## Saccharomyces cerevisiae CNL1 Biogenesis of lysosome-related organelles complex 1 subunit CNL1

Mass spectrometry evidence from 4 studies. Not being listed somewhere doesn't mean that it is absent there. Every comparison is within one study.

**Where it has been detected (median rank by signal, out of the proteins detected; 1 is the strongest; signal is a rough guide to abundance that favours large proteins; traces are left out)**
- colonies — no. 1500 of 2500 (1 study)

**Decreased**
- Saccharomyces cerevisiae BY4741 cells | 2 h glycerol at 37°C vs glucose, wild type | 1.7× (n=4)

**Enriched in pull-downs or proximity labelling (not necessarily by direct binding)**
- anti-GFP pull-downs from rapamycin-treated Saccharomyces cerevisiae cells | eGFP-Atg8 pull-down vs untagged control | 12× (n=4)

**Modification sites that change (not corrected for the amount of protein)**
- S11 phosphorylation (Q06333): Saccharomyces cerevisiae wild-type cells grown in synthetic dextrose complete medium | nitrogen starvation vs exponential growth, wild type | 1.5× higher (n=6)